== B6SKW0, Histone H4, Zea mays ==

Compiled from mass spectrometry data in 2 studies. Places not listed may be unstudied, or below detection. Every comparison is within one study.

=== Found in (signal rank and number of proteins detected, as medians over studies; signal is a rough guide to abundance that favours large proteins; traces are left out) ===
• embryo	#220 of 1700 (1 study)
• root	#780 of 5200 (1 study)
• callus	#570 of 1100 (1 study)

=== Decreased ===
• callus induced from immature embryo (one month) vs immature embryo — callus induced in culture from immature zygotic embryos of maize Tuxpeño VS-535 vs immature zygotic embryos of maize Tuxpeño VS-535 — 12x (n=3)
• callus induced from mature embryo (one month) vs mature embryo — callus induced in culture from mature zygotic embryos of maize Tuxpeño VS-535 vs mature zygotic embryos of maize Tuxpeño VS-535 — 1.8x (n=3)